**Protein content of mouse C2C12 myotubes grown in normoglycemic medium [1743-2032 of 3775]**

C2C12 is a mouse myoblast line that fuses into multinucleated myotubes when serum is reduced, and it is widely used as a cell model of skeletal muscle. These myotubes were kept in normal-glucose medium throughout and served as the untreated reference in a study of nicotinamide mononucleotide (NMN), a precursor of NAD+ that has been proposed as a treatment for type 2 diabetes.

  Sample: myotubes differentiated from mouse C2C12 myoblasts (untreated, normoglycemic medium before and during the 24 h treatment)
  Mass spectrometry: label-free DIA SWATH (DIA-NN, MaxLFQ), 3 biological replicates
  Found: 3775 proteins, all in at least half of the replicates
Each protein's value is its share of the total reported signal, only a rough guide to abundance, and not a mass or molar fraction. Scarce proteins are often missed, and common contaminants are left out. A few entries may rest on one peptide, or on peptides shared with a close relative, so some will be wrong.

Casein kinase II subunit beta (Csnk2b): 110 ppm; Nucleolar and coiled-body phosphoprotein 1 (Nolc1): 110 ppm; Haloacid dehalogenase-like hydrolase domain-containing protein 3 (Hdhd3): 110 ppm; Cell cycle and apoptosis regulator protein 2 (Ccar2): 110 ppm; TIP41-like protein (Tiprl): 110 ppm; Prefoldin subunit 5 (Pfdn5): 110 ppm; Myeloid-associated differentiation marker (Myadm): 110 ppm; Unconventional myosin-Id (Myo1d): 110 ppm; Protein disulfide-isomerase A5 (Pdia5): 110 ppm; Importin-9 (Ipo9): 110 ppm; Microtubule-associated protein 1A (Map1a): 110 ppm; Cleavage stimulation factor subunit 2 (Cstf2): 110 ppm; E3 ubiquitin-protein ligase TRIP12 (Trip12): 110 ppm; RNA 3'-terminal phosphate cyclase (RtcA): 110 ppm; Eukaryotic translation initiation factor 2A (Eif2a): 110 ppm; Serine/threonine-protein phosphatase 4 catalytic subunit (Ppp4c): 110 ppm; Peptidyl-tRNA hydrolase 2, mitochondrial (Ptrh2): 110 ppm; Septin-8 (Septin8): 110 ppm; Ubiquinone biosynthesis protein COQ9, mitochondrial (Coq9): 110 ppm; Protein MIX23 (Mix23): 110 ppm; Nuclear receptor-binding protein (Nrbp1): 110 ppm; Eukaryotic translation initiation factor 4 gamma 3 (Eif4g3): 110 ppm; FACT complex subunit SPT16 (Supt16h): 110 ppm; Pseudokinase FAM20A (Fam20a): 110 ppm; Prostaglandin F2 receptor negative regulator (Ptgfrn): 110 ppm; ADP-dependent glucokinase (Adpgk): 110 ppm.
Ubiquitin-conjugating enzyme E2 R2 (Ube2r2): 100 ppm; Follistatin-related protein 1 (Fstl1): 100 ppm; Serine/threonine-protein kinase N1 (Pkn1): 100 ppm; Inhibitor of Bruton tyrosine kinase (Ibtk): 100 ppm; Casein kinase II subunit alpha' (Csnk2a2): 100 ppm; Carnitine O-palmitoyltransferase 2, mitochondrial (Cpt2): 100 ppm; Acetyl-CoA carboxylase 1 (Acaca): 100 ppm; Probable E3 ubiquitin-protein ligase IRF2BPL (Irf2bpl): 100 ppm; 5'-AMP-activated protein kinase subunit gamma-1 (Prkag1): 100 ppm; Fatty acid-binding protein, heart (Fabp3): 100 ppm; Peflin (Pef1): 100 ppm; Pleckstrin homology domain-containing family F member 1 (Plekhf1): 100 ppm; Flap endonuclease 1 (Fen1): 100 ppm; Transcription and mRNA export factor ENY2 (Eny2): 100 ppm; U6 snRNA-associated Sm-like protein LSm2 (Lsm2): 100 ppm; DEP domain-containing mTOR-interacting protein (Deptor): 100 ppm; Signal recognition particle 9 kDa protein (Srp9): 100 ppm; Putative helicase MOV-10 (Mov10): 100 ppm; Integrin alpha-V (Itgav): 100 ppm; Ras-related protein Rab-8A (Rab8a): 100 ppm; Dynein light chain Tctex-type 3 (Dynlt3): 100 ppm; Splicing factor 3B subunit 6 (Sf3b6): 100 ppm; Citramalyl-CoA lyase, mitochondrial (Clybl): 100 ppm; NADH dehydrogenase [ubiquinone] iron-sulfur protein 5 (Ndufs5): 100 ppm; Nuclear factor NF-kappa-B p105 subunit (Nfkb1): 100 ppm; Isoamyl acetate-hydrolyzing esterase 1 homolog (Iah1): 100 ppm.
Heat shock 70 kDa protein 1B (Hspa1b): 100 ppm; Uridine 5'-monophosphate synthase (Umps): 100 ppm; Serine/threonine-protein kinase Nek7 (Nek7): 100 ppm; Glucose-induced degradation protein 8 homolog (Gid8): 100 ppm; BolA-like protein 2 (Bola2): 100 ppm; P2X purinoceptor 7 (P2rx7): 100 ppm; 1-phosphatidylinositol 4,5-bisphosphate phosphodiesterase delta-1 (Plcd1): 100 ppm; Cyclin-dependent kinase 1 (Cdk1): 100 ppm; Serine/threonine-protein phosphatase 6 catalytic subunit (Ppp6c): 100 ppm; Insulin-like growth factor 2 mRNA-binding protein 2 (Igf2bp2): 100 ppm; Ribosomal protein eL22-like 1 (Rpl22l1): 100 ppm; Phosphoacetylglucosamine mutase (Pgm3): 100 ppm; NADH dehydrogenase [ubiquinone] 1 beta subcomplex subunit 1 (Ndufb1): 100 ppm; Ataxin-2 (Atxn2): 100 ppm; Kinectin (Ktn1): 100 ppm; Thyroid hormone receptor-associated protein 3 (Thrap3): 100 ppm; cAMP-dependent protein kinase catalytic subunit beta (Prkacb): 100 ppm; Nuclear factor 1 X-type (Nfix): 100 ppm; Transmembrane protein 214 (Tmem214): 100 ppm; Catalase (Cat): 100 ppm; 3-ketoacyl-CoA thiolase A, peroxisomal (Acaa1a): 100 ppm; NADH dehydrogenase [ubiquinone] 1 alpha subcomplex subunit 7 (Ndufa7): 100 ppm; Coiled-coil domain-containing protein 6 (Ccdc6): 100 ppm; E3 ubiquitin/ISG15 ligase TRIM25 (Trim25): 100 ppm; Plasminogen receptor (KT) (Plgrkt): 100 ppm; Glutamate--cysteine ligase catalytic subunit (Gclc): 100 ppm.
ADP-ribose glycohydrolase MACROD1 (Macrod1): 100 ppm; Thioredoxin-related transmembrane protein 1 (Tmx1): 100 ppm; 2'-5'-oligoadenylate synthase 3 (Oas3): 100 ppm; CTP synthase 2 (Ctps2): 100 ppm; Phosducin-like protein 3 (Pdcl3): 100 ppm; Ribosyldihydronicotinamide dehydrogenase [quinone] (Nqo2): 100 ppm; Dihydropteridine reductase (Qdpr): 100 ppm; SH3 domain-containing kinase-binding protein 1 (Sh3kbp1): 100 ppm; Complement C3 (C3): 100 ppm; LRP chaperone MESD (Mesd): 100 ppm; Small ubiquitin-related modifier 1 (Sumo1): 100 ppm; Adipocyte plasma membrane-associated protein (Apmap): 100 ppm; Glucose-fructose oxidoreductase domain-containing protein 1 (Gfod1): 100 ppm; V-type proton ATPase subunit D (Atp6v1d): 100 ppm; Enhancer of rudimentary homolog (Erh): 100 ppm; MICOS complex subunit Mic27 (Apool): 100 ppm; Serrate RNA effector molecule homolog (Srrt): 100 ppm; AP-1 complex subunit mu-1 (Ap1m1): 100 ppm; Guanine nucleotide-binding protein G(I)/G(S)/G(O) subunit gamma-10 (Gng10): 100 ppm; Adaptin ear-binding coat-associated protein 1 (Necap1): 100 ppm; Synaptosomal-associated protein 29 (Snap29): 100 ppm; Oxysterol-binding protein 1 (Osbp): 100 ppm; Calcium-binding protein 39 (Cab39): 100 ppm; Ras-related protein Rab-34 (Rab34): 100 ppm; Lysocardiolipin acyltransferase 1 (Lclat1): 100 ppm; Ribose-phosphate pyrophosphokinase 2 (Prps2): 100 ppm.
Hematopoietic progenitor cell antigen CD34 (Cd34): 99 ppm; Syntaxin-12 (Stx12): 99 ppm; Cytochrome P450 20A1 (Cyp20a1): 99 ppm; Protein phosphatase methylesterase 1 (Ppme1): 99 ppm; Tubulin-folding cofactor B (Tbcb): 99 ppm; Tor1aip2: 99 ppm; Protein RER1 (Rer1): 99 ppm; Palm2: 99 ppm; Glutathione S-transferase LANCL1 (Lancl1): 99 ppm; Disabled homolog 2 (Dab2): 99 ppm; Endoplasmic reticulum transmembrane helix translocase (Atp13a1): 99 ppm; Ribosomal protein S6 kinase alpha-3 (Rps6ka3): 99 ppm; Histone lysine demethylase PHF8 (Phf8): 99 ppm; Sorbin and SH3 domain-containing protein 1 (Sorbs1): 99 ppm; Coiled-coil domain-containing protein 124 (Ccdc124): 99 ppm; Tubulin beta-1 chain (Tubb1): 99 ppm; Anoctamin-10 (Ano10): 99 ppm; Vacuolar ATPase assembly integral membrane protein Vma21 (Vma21): 98 ppm; NudC domain-containing protein 2 (Nudcd2): 98 ppm; DNA topoisomerase 2-alpha (Top2a): 98 ppm; Chromobox protein homolog 1 (Cbx1): 98 ppm; Interferon-inducible GTPase 1 (Iigp1): 98 ppm; Cytochrome b-c1 complex subunit 10 (Uqcr11): 98 ppm; Ribosome-releasing factor 2, mitochondrial (Gfm2): 98 ppm; E3 ubiquitin-protein ligase UBR4 (Ubr4): 98 ppm; Acyl-protein thioesterase 2 (Lypla2): 98 ppm.
Cleavage and polyadenylation specificity factor subunit 6 (Cpsf6): 98 ppm; Ras-related protein Rab-3A (Rab3a): 98 ppm; Short/branched chain specific acyl-CoA dehydrogenase, mitochondrial (Acadsb): 98 ppm; Inositol polyphosphate 1-phosphatase (Inpp1): 98 ppm; LEM domain-containing protein 2 (Lemd2): 97 ppm; Troponin I, fast skeletal muscle (Tnni2): 97 ppm; Succinate--CoA ligase [GDP-forming] subunit beta, mitochondrial (Suclg2): 97 ppm; Sorting nexin-27 (Snx27): 97 ppm; V-type proton ATPase subunit H (Atp6v1h): 97 ppm; Protein-L-isoaspartate(D-aspartate) O-methyltransferase (Pcmt1): 97 ppm; SUN domain-containing protein 2 (Sun2): 97 ppm; Basement membrane-specific heparan sulfate proteoglycan core protein (Hspg2): 97 ppm; ER lumen protein-retaining receptor 3 (Kdelr3): 97 ppm; Coiled-coil domain-containing protein 22 (Ccdc22): 97 ppm; Very-long-chain (3R)-3-hydroxyacyl-CoA dehydratase 3 (Hacd3): 97 ppm; Delta(24)-sterol reductase (Dhcr24): 97 ppm; Xanthine dehydrogenase/oxidase (Xdh): 96 ppm; SWI/SNF-related matrix-associated actin-dependent regulator of chromatin subfamily A member 5 (Smarca5): 96 ppm; Target of Myb1 membrane trafficking protein (Tom1): 96 ppm; WD repeat-containing protein 13 (Wdr13): 96 ppm; Nucleotide exchange factor SIL1 (Sil1): 96 ppm; Glycogen synthase kinase-3 beta (Gsk3b): 96 ppm; Dystrophin (Dmd): 96 ppm; Unconventional myosin-Va (Myo5a): 96 ppm; Protein-L-isoaspartate O-methyltransferase domain-containing protein 1 (Pcmtd1): 96 ppm; N-alpha-acetyltransferase 50 (Naa50): 96 ppm.
Delta(14)-sterol reductase LBR (Lbr): 96 ppm; 55 kDa erythrocyte membrane protein (Mpp1): 96 ppm; DNA-directed RNA polymerase II subunit RPB1 (Polr2a): 96 ppm; Protein YIPF4 (Yipf4): 96 ppm; Tyrosine-protein phosphatase non-receptor type 23 (Ptpn23): 96 ppm; Photoreceptor-specific nuclear receptor (Nr2e3): 96 ppm; E3 ubiquitin-protein ligase TRIM32 (Trim32): 95 ppm; Ras-related protein Rab-5C (Rab5c): 95 ppm; SPRY domain-containing protein 4 (Spryd4): 95 ppm; Tubulin-specific chaperone C (Tbcc): 95 ppm; E3 ubiquitin-protein ligase ARIH2 (Arih2): 95 ppm; Coiled-coil domain-containing protein 102A (Ccdc102a): 95 ppm; Mitochondrial inner membrane m-AAA protease component AFG3L2 (Afg3l2): 95 ppm; X-ray repair cross-complementing protein 5 (Xrcc5): 95 ppm; Phospholipid phosphatase 3 (Plpp3): 95 ppm; COMM domain-containing protein 2 (Commd2): 95 ppm; Polypeptide N-acetylgalactosaminyltransferase 2 (Galnt2): 94 ppm; cAMP-dependent protein kinase inhibitor gamma (Pkig): 94 ppm; Transcription elongation regulator 1 (Tcerg1): 94 ppm; Structural maintenance of chromosomes flexible hinge domain-containing protein 1 (Smchd1): 94 ppm; Pleckstrin homology domain-containing family A member 2 (Plekha2): 94 ppm; Pyruvate dehydrogenase protein X component, mitochondrial (Pdhx): 94 ppm; Exosome complex exonuclease RRP44 (Dis3): 94 ppm; Protein S100-A16 (S100a16): 94 ppm; Bcl-2-associated transcription factor 1 (Bclaf1): 94 ppm; Craniofacial development protein 1 (Cfdp1): 94 ppm.
Methylmalonate-semialdehyde/malonate-semialdehyde dehydrogenase [acylating], mitochondrial (Aldh6a1): 94 ppm; NADH dehydrogenase [ubiquinone] 1 beta subcomplex subunit 8, mitochondrial (Ndufb8): 94 ppm; Arpin (Arpin): 94 ppm; Core histone macro-H2A.2 (Macroh2a2): 94 ppm; Transmembrane emp24 domain-containing protein 4 (Tmed4): 94 ppm; RNA-binding protein FXR2 (Fxr2): 93 ppm; Putative lipid scramblase CLPTM1 (Clptm1): 93 ppm; Cytospin-B (Specc1): 93 ppm; Hydroxyacylglutathione hydrolase, mitochondrial (Hagh): 93 ppm; Protein Hook homolog 3 (Hook3): 93 ppm; Ubiquitin-like modifier-activating enzyme 5 (Uba5): 93 ppm; Developmentally-regulated GTP-binding protein 1 (Drg1): 93 ppm; Proteasomal ubiquitin receptor ADRM1 (Adrm1): 93 ppm; Ribonucleoprotein PTB-binding 1 (Raver1): 93 ppm; Epidermal growth factor receptor substrate 15-like 1 (Eps15l1): 93 ppm; Beta-parvin (Parvb): 93 ppm; Pyridoxal kinase (Pdxk): 93 ppm; Tax1-binding protein 3 (Tax1bp3): 93 ppm; Fanconi-associated nuclease 1 (Fan1): 93 ppm; Endoplasmic reticulum membrane protein complex subunit 7 (Emc7): 92 ppm; Bzw2: 92 ppm; Transmembrane protein 65 (Tmem65): 92 ppm; RAC-alpha serine/threonine-protein kinase (Akt1): 92 ppm; N-acetylglucosamine-6-sulfatase (Gns): 92 ppm; NEDD8 ultimate buster 1 (Nub1): 92 ppm; Dual E2 ubiquitin-conjugating enzyme/E3 ubiquitin-protein ligase BIRC6 (Birc6): 92 ppm.
Cell division cycle protein 16 homolog (Cdc16): 92 ppm; Aldehyde dehydrogenase family 3 member A2 (Aldh3a2): 92 ppm; Phosphatidylinositol 3,4,5-trisphosphate 5-phosphatase 2 (Inppl1): 92 ppm; Ubiquitin-conjugating enzyme E2 variant 2 (Ube2v2): 92 ppm; Phosphatidylinositol-binding clathrin assembly protein (Picalm): 92 ppm; Charged multivesicular body protein 1a (Chmp1a): 92 ppm; Protein FAM177A1 (Fam177a1): 92 ppm; Cullin-4A (Cul4a): 92 ppm; Interleukin-1 receptor antagonist protein (Il1rn): 92 ppm; Aldehyde dehydrogenase, dimeric NADP-preferring (Aldh3a1): 92 ppm; Alpha-endosulfine (Ensa): 92 ppm; Tyrosine-protein kinase BAZ1B (Baz1b): 92 ppm; Serine/threonine-protein phosphatase PP1-gamma catalytic subunit (Ppp1cc): 92 ppm; NADH dehydrogenase [ubiquinone] 1 alpha subcomplex subunit 11 (Ndufa11): 91 ppm; FERM, ARHGEF and pleckstrin domain-containing protein 1 (Farp1): 91 ppm; Protein FAM98B (Fam98b): 91 ppm; Protein phosphatase 1G (Ppm1g): 91 ppm; Glycerol-3-phosphate dehydrogenase 1-like protein (Gpd1l): 91 ppm; A-kinase anchor protein 9 (Akap9): 91 ppm; Ras-related protein Ral-A (Rala): 91 ppm; Selenide, water dikinase 1 (Sephs1): 91 ppm; SUN domain-containing protein 1 (Sun1): 91 ppm; Vinexin (Sorbs3): 91 ppm; Cadherin-related family member 3 (Cdhr3): 91 ppm; Transportin-2 (Tnpo2): 91 ppm; Protein LSM12 (Lsm12): 91 ppm.
Centrosomal protein of 170 kDa (Cep170): 91 ppm; Protein bicaudal D homolog 2 (Bicd2): 91 ppm; Lymphocyte antigen 6E (Ly6e): 91 ppm; Proteasome activator complex subunit 3 (Psme3): 90 ppm; UDP-N-acetylglucosamine--peptide N-acetylglucosaminyltransferase 110 kDa subunit (Ogt): 90 ppm; Cyclin-dependent kinase 5 (Cdk5): 90 ppm; Plexin-B2 (Plxnb2): 90 ppm; Nucleolar protein 3 (Nol3): 90 ppm; CXXC motif containing zinc binding protein (Czib): 90 ppm; Endoribonuclease LACTB2 (Lactb2): 90 ppm; Ubiquitin-like protein 5 (Ubl5): 90 ppm; H/ACA ribonucleoprotein complex subunit 1 (Gar1): 90 ppm; Protein MEMO1 (Memo1): 90 ppm; NADH dehydrogenase [ubiquinone] 1 beta subcomplex subunit 2, mitochondrial (Ndufb2): 90 ppm; 5'-nucleotidase domain-containing protein 3 (Nt5dc3): 90 ppm; Guanylate kinase (Guk1): 90 ppm; Large ribosomal subunit protein uL16 (Rpl10): 90 ppm; Putative protein-lysine deacylase ABHD14B (Abhd14b): 89 ppm; Mitochondrial import receptor subunit TOM34 (Tomm34): 89 ppm; Retinol dehydrogenase 14 (Rdh14): 89 ppm; Ribosomal protein S6 kinase beta-1 (Rps6kb1): 89 ppm; Tumor susceptibility gene 101 protein (Tsg101): 89 ppm; GTP cyclohydrolase 1 feedback regulatory protein (Gchfr): 89 ppm; NADH dehydrogenase [ubiquinone] iron-sulfur protein 6, mitochondrial (Ndufs6): 89 ppm; Mitochondrial import inner membrane translocase subunit TIM44 (Timm44): 89 ppm; ADP-ribosylation factor 2 (Arf2): 89 ppm.
Uroporphyrinogen decarboxylase (Urod): 89 ppm; Retinal rod rhodopsin-sensitive cGMP 3',5'-cyclic phosphodiesterase subunit delta (Pde6d): 89 ppm; Vacuolar protein sorting-associated protein 26B (Vps26b): 89 ppm; (3R)-3-hydroxyacyl-CoA dehydrogenase (Hsd17b8): 89 ppm; Exocyst complex component 3 (Exoc3): 89 ppm; Adhesion G protein-coupled receptor E5 (Adgre5): 89 ppm; Heterogeneous nuclear ribonucleoprotein U-like protein 2 (Hnrnpul2): 89 ppm; Mitochondrial 10-formyltetrahydrofolate dehydrogenase (Aldh1l2): 88 ppm; Ceramide synthase 2 (Cers2): 88 ppm; Peptidyl-prolyl cis-trans isomerase FKBP8 (Fkbp8): 88 ppm; Nucleolysin TIAR (Tial1): 88 ppm; Eukaryotic translation initiation factor 1A (Eif1a): 88 ppm; Protein LBH (Lbh): 88 ppm; Laminin subunit gamma-1 (Lamc1): 88 ppm; Histone H1.1 (H1-1): 88 ppm; Thymidylate kinase (Dtymk): 88 ppm; ER membrane protein complex subunit 4 (Emc4): 88 ppm; Trafficking protein particle complex subunit 2-like protein (Trappc2l): 88 ppm; Gamma-soluble NSF attachment protein (Napg): 88 ppm; Cation-independent mannose-6-phosphate receptor (Igf2r): 87 ppm; Mapk-regulated corepressor-interacting protein 1 (Mcrip1): 87 ppm; Histone-arginine methyltransferase CARM1 (Carm1): 87 ppm; cAMP-dependent protein kinase type II-alpha regulatory subunit (Prkar2a): 87 ppm; Heat shock-related 70 kDa protein 2 (Hspa2): 87 ppm; Histone H1.0 (H1-0): 87 ppm; Guanylate-binding protein 1 (Gbp1): 87 ppm.
Rab3 GTPase-activating protein non-catalytic subunit (Rab3gap2): 87 ppm; ER membrane protein complex subunit 2 (Emc2): 87 ppm; Ubiquitin carboxyl-terminal hydrolase 47 (Usp47): 87 ppm; Actin-related protein 10 (Actr10): 87 ppm.